== Neuronal guanine nucleotide exchange factor (NGEF), Macaca fascicularis [A0A2K5UXE5] ==

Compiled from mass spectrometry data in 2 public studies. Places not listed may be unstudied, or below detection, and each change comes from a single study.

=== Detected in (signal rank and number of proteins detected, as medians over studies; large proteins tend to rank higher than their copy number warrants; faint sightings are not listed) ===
cerebral cortex: no. 1600 of 5300 (1 study)
spinal cord: no. 2900 of 5200 (1 study)

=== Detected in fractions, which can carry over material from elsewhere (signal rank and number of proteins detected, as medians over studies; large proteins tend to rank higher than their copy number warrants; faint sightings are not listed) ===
cerebral cortex, synaptosomes: no. 2200 of 7900 (1 study)